## Fstl1 Follistatin-related protein 1 in Rattus norvegicus [Q62632]

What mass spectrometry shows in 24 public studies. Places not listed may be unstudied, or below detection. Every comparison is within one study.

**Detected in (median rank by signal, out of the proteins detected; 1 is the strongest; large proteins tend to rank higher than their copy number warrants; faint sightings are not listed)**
- R28 cells — rank 320 of 4200 (1 study)
- cerebrospinal fluid — rank 160 of 730 (2 studies, 130 to 180)
- cardiac fibroblasts — rank 750 of 2800 (1 study)
- bone marrow mesenchymal stromal cells — rank 1300 of 7300 (1 study)
- astrocytes — rank 950 of 3700 (1 study)
- C6 cells — rank 880 of 1300 (1 study)
- urine — rank 1100 of 1900 (1 study)
- primitive heart tube — rank 2100 of 7100 (1 study)
- neurointermediate lobe of pituitary — rank 2200 of 7400 (2 studies, 1700 to 2700)
- atrial cardiomyocytes — rank 1700 of 4400 (1 study)
- trigeminal ganglion — rank 2000 of 4800 (1 study)
- heart primordium — rank 2600 of 7200 (1 study)
- cardiomyocytes — rank 2100 of 4000 (3 studies, 1800 to 2200)
- right atrium — rank 4000 of 5700 (1 study)
- spinal cord — rank 4800 of 7100 (1 study)

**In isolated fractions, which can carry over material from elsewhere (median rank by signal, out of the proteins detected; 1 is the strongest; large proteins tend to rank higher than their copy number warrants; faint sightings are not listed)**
- C6 cells, culture medium — rank 4 of 630 (1 study)
- neonatal ventricular myocytes, culture medium — rank 28 of 620 (1 study)
- C6 cells, extracellular vesicles — rank 15 of 140 (1 study)

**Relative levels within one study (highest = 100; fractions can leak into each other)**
- tumor cell spheroids 100, microvascular fragment spheroids 40, angiotumoroids 32

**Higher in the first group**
- Tbx18 transduction vs GFP transduction, in neonatal rat ventricular myocytes in culture: 1.6-fold (n=5)

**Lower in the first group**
- angiotumoroid (tumor cells plus microvascular fragments) vs tumor cell spheroid, in angiotumoroids of primary rat breast tumor cells co-cultured with adipose-derived microvascular fragments in low-attachment culture vs spheroids of primary rat breast tumor cells grown in low-attachment culture: 2.6-fold (n=4)
- NHE6 knockout vs wild type, in hippocampus of young (1.5-month-old) male rats: 1.3-fold (n=7)
- 3 days of differentiation vs undifferentiated myoblasts, in membrane-enriched fraction of rat L6 myoblast cell line differentiated into myotubes: 1.6-fold (n=3)
- 7-day myotubes vs undifferentiated myoblasts, in membrane-enriched fraction of rat L6 myoblast cell line differentiated into myotubes: 1.9-fold (n=3)
- 6 h after oleic acid vs before treatment, in lung tissue of rats: 1.6-fold (n=3)

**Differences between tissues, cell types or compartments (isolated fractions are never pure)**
- cardiac fibroblasts vs cardiomyocytes, in Rattus norvegicus: 3.8-fold higher (n=3)